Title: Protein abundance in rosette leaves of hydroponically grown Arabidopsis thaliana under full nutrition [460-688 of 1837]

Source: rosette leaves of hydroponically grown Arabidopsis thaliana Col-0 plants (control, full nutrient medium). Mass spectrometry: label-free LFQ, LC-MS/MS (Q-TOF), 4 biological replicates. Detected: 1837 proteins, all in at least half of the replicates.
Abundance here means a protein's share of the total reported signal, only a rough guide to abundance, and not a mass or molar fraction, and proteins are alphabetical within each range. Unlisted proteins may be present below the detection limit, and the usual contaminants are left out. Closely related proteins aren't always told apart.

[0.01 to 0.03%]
- AAE3 Oxalate--CoA ligase
- ACO1 Aconitate hydratase 1
- ACO2 Aconitate hydratase 2, mitochondrial
- ACO4 1-aminocyclopropane-1-carboxylate oxidase 4
- ADK2 Adenosine kinase 2
- ALDH2C4 Aldehyde dehydrogenase family 2 member C4
- ALDH5F1 Succinate-semialdehyde dehydrogenase, mitochondrial
- ALEU Thiol protease aleurain
- AMY3 Alpha-amylase 3, chloroplastic
- AOC2/AOC1 Allene oxide cyclase 2, chloroplastic
- APM1 Aminopeptidase M1
- APX3 L-ascorbate peroxidase 3
- APXT L-ascorbate peroxidase T, chloroplastic
- ASN2 Asparagine synthetase [glutamine-hydrolyzing] 2
- ASP1 Aspartate aminotransferase, mitochondrial
- At1g01080 RNA-binding (RRM/RBD/RNP motifs) family protein
- At1g09620 Leucine--tRNA ligase, cytoplasmic
- At1g09640 Probable elongation factor 1-gamma 1
- At1g14810 aspartate-semialdehyde dehydrogenase
- At1g24360 3-oxoacyl-[acyl-carrier-protein] reductase, chloroplastic
- At1g33590 Leucine-rich repeat (LRR) family protein
- At1g52510 Alpha/beta-Hydrolases superfamily protein
- At1g60710 Probable aldo-keto reductase 4
- At1g66430 Probable fructokinase-6, chloroplastic
- At1g78830 EP1-like glycoprotein 2
- At2g19940 Probable N-acetyl-gamma-glutamyl-phosphate reductase, chloroplastic
- At2g27680 At2g27680/F15K20.22
- At2g35410 Putative chloroplast RNA binding protein
- At2g42690 Phospholipase A1-IIdelta
- At3g11710 Lysine--tRNA ligase, cytoplasmic
- At3g12390 Nascent polypeptide-associated complex subunit alpha-like protein 1
- At3g13930 Dihydrolipoyllysine-residue acetyltransferase component 2 of pyruvate dehydrogenase complex, mitochondrial
- At3g23600 AT3g23600/MDB19_9
- At3g52990 Pyruvate kinase
- At3g55410 2-oxoglutarate dehydrogenase, mitochondrial
- At3g58140 Phenylalanine--tRNA ligase, chloroplastic/mitochondrial
- At3g62530 ARM repeat superfamily protein
- At4g18810 NAD(P)-binding Rossmann-fold superfamily protein
- At4g22670 FAM10 family protein At4g22670
- At4g24830 Argininosuccinate synthase, chloroplastic
- At5g13450 ATP synthase subunit O, mitochondrial
- At5g24490 30S ribosomal protein
- At5g47190 Large ribosomal subunit protein bL19cy
- At5g66530 glucose-6-phosphate 1-epimerase
- ATHA2-1 F17A17.37 protein
- ATHX Thioredoxin X, chloroplastic
- ATJ3/ATJ2 Chaperone protein dnaJ 3
- ATPC ATP synthase subunit gamma, mitochondrial
- ATUSP AT3g53990
- ATX1 Copper transport protein ATX1
- BAM3 Beta-amylase 3, chloroplastic
- BCA4 Beta carbonic anhydrase 4
- BCAT3 Branched-chain-amino-acid aminotransferase 3, chloroplastic
- BCCP1 Biotin carboxyl carrier protein of acetyl-CoA carboxylase 1, chloroplastic
- BFRUCT4 Acid beta-fructofuranosidase 4, vacuolar
- BIP1 Heat shock 70 kDa protein BIP1
- BOU Mitochondrial carnitine/acylcarnitine carrier-like protein
- BSD2 Protein BUNDLE SHEATH DEFECTIVE 2, chloroplastic
- CBSX3 CBS domain-containing protein CBSX3, mitochondrial
- CCH Copper transport protein CCH
- CCOAOMT1 Caffeoyl-CoA O-methyltransferase 1
- CCT3 T-complex protein 1 subunit gamma
- CCT5 T-complex protein 1 subunit epsilon
- CCT7 T-complex protein 1 subunit eta
- CCT8 T-complex protein 1 subunit theta
- CHLD Magnesium-chelatase subunit ChlD, chloroplastic
- CHLH Magnesium-chelatase subunit ChlH, chloroplastic
- CLPB3 Chaperone protein ClpB3, chloroplastic
- CLPT1 ATP-dependent Clp protease ATP-binding subunit CLPT1, chloroplastic
- CLPT2 ATP-dependent Clp protease ATP-binding subunit CLPT2, chloroplastic
- CML13 Probable calcium-binding protein CML13
- COR15A Protein COLD-REGULATED 15A, chloroplastic
- CPN10 10 kDa chaperonin, mitochondrial
- CRT2 Calreticulin-2
- CSD1 Superoxide dismutase [Cu-Zn] 1
- CSY4 Citrate synthase 4, mitochondrial
- CYP37 Peptidyl-prolyl cis-trans isomerase CYP37, chloroplastic
- CYTB5-E Cytochrome b5 isoform E
- DEGP1 Protease Do-like 1, chloroplastic
- DHS2 Phospho-2-dehydro-3-deoxyheptonate aldolase 2, chloroplastic
- DXR 1-deoxy-D-xylulose 5-phosphate reductoisomerase, chloroplastic
- ELF5A-2 Eukaryotic translation initiation factor 5A-2
- EMB1467 NADH dehydrogenase [ubiquinone] iron-sulfur protein 1, mitochondrial
- FAB2 Stearoyl-[acyl-carrier-protein] 9-desaturase 7, chloroplastic
- FDC1 Ferredoxin C 1, chloroplastic
- FFC Signal recognition particle subunit SRP54, chloroplastic
- FIP AT5g02160
- FKBP16-4 Peptidyl-prolyl cis-trans isomerase FKBP16-4, chloroplastic
- FOLD2 Bifunctional protein FolD 2
- FQR1 NAD(P)H dehydrogenase (quinone) FQR1
- FTSH1 ATP-dependent zinc metalloprotease FTSH 1, chloroplastic
- FUM1 Fumarate hydratase 1, mitochondrial
- GAMMACA2 Gamma carbonic anhydrase 2, mitochondrial
- GDH3 Glycine cleavage system H protein 3, mitochondrial
- GDI1 Guanosine nucleotide diphosphate dissociation inhibitor 1
- GLYR2 Glyoxylate/succinic semialdehyde reductase 2, chloroplastic
- GPX6 Probable phospholipid hydroperoxide glutathione peroxidase 6, mitochondrial
- GRF2 14-3-3-like protein GF14 omega
- GRF4 14-3-3-like protein GF14 phi
- GRF5 14-3-3-like protein GF14 upsilon
- GRXS12 Monothiol glutaredoxin-S12, chloroplastic
- GSTF6 Glutathione S-transferase F6
- GSTL2 Glutathione S-transferase L2, chloroplastic
- GWD1 Alpha-glucan water dikinase 1, chloroplastic
- HCF244 Protein HIGH CHLOROPHYLL FLUORESCENCE PHENOTYPE 244, chloroplastic
- HHL1 Protein HHL1, chloroplastic
- HSBP Heat shock factor-binding protein
- HSP70-10 Heat shock 70 kDa protein 10, mitochondrial
- HSP70-17 Heat shock 70 kDa protein 17
- HTR2/At5g65350 Histone H3.1
- IDH5 Isocitrate dehydrogenase [NAD] catalytic subunit 5, mitochondrial
- IMPA2 Importin subunit alpha-2
- KAS1 3-oxoacyl-[acyl-carrier-protein] synthase I, chloroplastic
- LAP2/LAP3 Leucine aminopeptidase 2, chloroplastic
- LHCB4.3 Chlorophyll a-b binding protein CP29.3, chloroplastic
- LLP Lectin-like protein
- ML3 MD-2-related lipid-recognition protein 3
- MLP43 MLP-like protein 43
- MOD1 Enoyl-[acyl-carrier-protein] reductase [NADH], chloroplastic
- MPT3 Mitochondrial phosphate carrier protein 3, mitochondrial
- MSD1 Superoxide dismutase [Mn] 1, mitochondrial
- MSR4 Peptide methionine sulfoxide reductase A4, chloroplastic
- MSRB2 Peptide methionine sulfoxide reductase B2, chloroplastic
- MTHFR2 Methylenetetrahydrofolate reductase (NADH) 2
- NIT3 Nitrilase 3
- NMT2 Phosphoethanolamine N-methyltransferase 2
- NTF2B Nuclear transport factor 2B
- P23-1 Co-chaperone protein p23-1
- P5CSA Delta-1-pyrroline-5-carboxylate synthase A
- PAA2 Proteasome subunit alpha type-6-B
- PAB1 Proteasome subunit alpha type-2-A
- PAB2 Polyadenylate-binding protein 2
- PAB4 Polyadenylate-binding protein 4
- PAB8 Polyadenylate-binding protein 8
- PAC1 Proteasome subunit alpha type-4-A
- PAD1 Proteasome subunit alpha type-7-A
- PAF1 Proteasome subunit alpha type-1-A
- PAP13 Probable plastid-lipid-associated protein 13, chloroplastic
- PAP2 Probable plastid-lipid-associated protein 2, chloroplastic
- PATL2 Patellin-2
- PBF1 Proteasome subunit beta type-1
- PDH-E1 ALPHA Pyruvate dehydrogenase E1 component subunit alpha-3, chloroplastic
- PDIL1-4 Protein disulfide isomerase-like 1-4
- petB Cytochrome b6
- PGD2 6-phosphogluconate dehydrogenase, decarboxylating 2
- PGI1 Glucose-6-phosphate isomerase 1, chloroplastic
- PHB3 Prohibitin-3, mitochondrial
- PICC Early endosome antigen
- PIP2-1 Aquaporin PIP2-1
- PKP1 Plastidial pyruvate kinase 1, chloroplastic
- PMM Phosphomannomutase
- PNSL2 Photosynthetic NDH subunit of lumenal location 2, chloroplastic
- PNSL5 Photosynthetic NDH subunit of lumenal location 5, chloroplastic
- POP2 Gamma-aminobutyrate transaminase POP2, mitochondrial
- PPD6 PsbP domain-containing protein 6, chloroplastic
- PPL1 PsbP-like protein 1, chloroplastic
- PPOX1 Protoporphyrinogen oxidase 1, chloroplastic
- PRXIIB Peroxiredoxin-2B
- PSAT1 Phosphoserine aminotransferase 1, chloroplastic
- PURA Adenylosuccinate synthetase, chloroplastic
- RABD2B/RABD2C Ras-related protein RABD2b
- RAF1.1 Rubisco accumulation factor 1.1, chloroplastic
- RGGB RGG repeats nuclear RNA binding protein B
- RH56/RH15 DEAD-box ATP-dependent RNA helicase 56
- RIQ1 Wiskott-aldrich syndrome family protein, putative (DUF1118)
- RPL10AA/RPL10AC Large ribosomal subunit protein uL1z
- RPL14A Large ribosomal subunit protein eL14z
- rpl16 Large ribosomal subunit protein uL16c
- RPL17 Large ribosomal subunit protein bL17c
- rpl2-A Large ribosomal subunit protein uL2cz/uL2cy
- RPL21E/RPL21A Large ribosomal subunit protein eL21x/eL21w
- RPL23AB/RPL23AA Large ribosomal subunit protein uL23y
- RPL26A Large ribosomal subunit protein uL24z
- RPL27 Large ribosomal subunit protein bL27c
- RPL27AB/RPL27AC Large ribosomal subunit protein uL15y
- RPL27C Large ribosomal subunit protein eL27x
- RPL29 Large ribosomal subunit protein uL29c
- RPL37AC/RPL37AB Large ribosomal subunit protein eL43y
- RPL4A Large ribosomal subunit protein uL4z
- RPL5A Large ribosomal subunit protein uL18z
- RPP1B Large ribosomal subunit protein P1z
- RPS10 Small ribosomal subunit protein uS10c
- RPS11C/RPS11B/RPS11A Small ribosomal subunit protein uS17x
- RPS13 Small ribosomal subunit protein uS13c
- rps15 Small ribosomal subunit protein uS15c
- RPS15AA/RPS15AD Small ribosomal subunit protein uS8z/uS8w
- RPS17C/RPS17B/RPS17D/… Small ribosomal subunit protein eS17x
- rps2 Small ribosomal subunit protein uS2c
- RPS24A Small ribosomal subunit protein eS24z
- RPS25E/RPS25D/RPS25A Small ribosomal subunit protein eS25w
- RPS26C/RPS26A/RPS26B Small ribosomal subunit protein eS26x
- RPS27A/RPS27B Small ribosomal subunit protein eS27z
- RPS27AC/RPS27AB/RPS27AA/… Ubiquitin-ribosomal protein eS31x fusion protein
- rps3 Small ribosomal subunit protein uS3c
- RPS3AB Small ribosomal subunit protein eS1y
- RPS6 Small ribosomal subunit protein bS6c
- rps7-A Small ribosomal subunit protein uS7cz/uS7cy
- RPS7A Small ribosomal subunit protein eS7z
- RPS9B/RPS9C Small ribosomal subunit protein uS4z
- SAFE1 Rubisco methyltransferase family protein
- SAR1B Small COPII coat GTPase SAR1B
- SBP2 Selenium-binding protein 2
- SBT1.7 Subtilisin-like protease SBT1.7
- SDH1-1/SDH1-2 Succinate dehydrogenase [ubiquinone] flavoprotein subunit 1, mitochondrial
- SDH5 Succinate dehydrogenase subunit 5, mitochondrial
- SDR1 (+)-neomenthol dehydrogenase
- SKU5 Monocopper oxidase-like protein SKU5
- SOQ1 Protein SUPPRESSOR OF QUENCHING 1, chloroplastic
- SPDSYN2 Spermidine synthase 2
- SSU1 3-isopropylmalate dehydratase small subunit 1
- THIC Phosphomethylpyrimidine synthase, chloroplastic
- TIC40 Protein TIC 40, chloroplastic
- TIF3E1 Eukaryotic translation initiation factor 3 subunit E
- TIF3I1 Eukaryotic translation initiation factor 3 subunit I
- TIP1-2 Aquaporin TIP1-2
- TOC75-3 Protein TOC75-3, chloroplastic
- TPP2 Tripeptidyl-peptidase 2
- TRR14 At4g10300
- TS1 Threonine synthase 1, chloroplastic
- UBA1 Ubiquitin-activating enzyme E1 1
- VDAC2 Mitochondrial outer membrane protein porin 2
- VDE1 Violaxanthin de-epoxidase, chloroplastic
- VHA-D V-type proton ATPase subunit D
- VSP1 Vegetative storage protein 1
- VTE3 2-methyl-6-phytyl-1,4-hydroquinone methyltransferase, chloroplastic
- WIN1 Acetylornithine aminotransferase, chloroplastic/mitochondrial
- XTH4 Xyloglucan endotransglucosylase/hydrolase protein 4
- XTH7 Probable xyloglucan endotransglucosylase/hydrolase protein 7
- YchF1 Obg-like ATPase 1